## Vitis vinifera VIT_16s0050g00830 (BAHD acyltransferase DCR)

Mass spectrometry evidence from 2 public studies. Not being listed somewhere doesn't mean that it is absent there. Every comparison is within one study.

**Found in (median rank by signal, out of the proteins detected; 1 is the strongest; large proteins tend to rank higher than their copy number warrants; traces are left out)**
berry mesocarp	rank 770 of 1400 (1 study)
leaf petiole (Vitis vinifera with Grapevine red blotch virus)	rank 1400 of 4000 (1 study)
leaf petiole	rank 1500 of 3900 (1 study)

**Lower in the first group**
veraison vs pre-veraison, in berry mesocarp of Niagara Rosada grapevine: quantified only in Pre-veraison (n=3)
post-veraison vs pre-veraison, in berry mesocarp of Niagara Rosada grapevine: quantified only in Pre-veraison (n=3)